Title: Phosphatidylcholine species in human MRC-9 fibroblasts infected with human cytomegalovirus

Confluent, serum-starved human MRC-9 lung fibroblasts, from a female donor, were infected with the TB40/E strain of human cytomegalovirus at a multiplicity of three infectious units per cell. Phosphatidylcholine (PC) species were then measured by reverse-phase LC-MS/MS and named by total acyl carbons and double bonds. The virus relies on the host cell's lipid synthesis, so these lipids come from the infected human cells.

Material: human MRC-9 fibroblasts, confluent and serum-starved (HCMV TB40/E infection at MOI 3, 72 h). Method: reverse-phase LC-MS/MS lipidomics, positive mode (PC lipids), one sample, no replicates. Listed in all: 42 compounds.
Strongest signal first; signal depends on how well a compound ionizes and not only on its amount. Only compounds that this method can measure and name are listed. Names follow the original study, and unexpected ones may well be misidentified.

PC 34:1
PC 32:1
PC 36:2
PC 34:2
PC 36:1
PC 30:0
PC 32:2
PC 32:0
PC 36:3
PC 36:4
PC 34:3
PC 38:3
PC 38:5
PC 38:4
PC 38:6
PC 36:5
PC 40:7
PC 34:0
PC 40:4
PC 34:4
PC 40:5
PC 40:3
PC 38:1
PC 28:1
PC 40:2
PC 42:4
PC 42:2
PC 42:5
PC 42:6
PC 42:3
PC 44:2
PC 42:1
PC 44:1
PC 44:5
PC 44:6
PC 46:2
PC 46:5
PC 46:4
PC 46:3
PC 48:4
PC 48:5
PC 48:6

The profile is led by PC 34:1 and PC 32:1, with PC 36:2 and PC 34:2 next. Species with 46 and 48 total carbons, which require a very long fatty acyl chain, are present at trace levels throughout the series up to PC 48:6.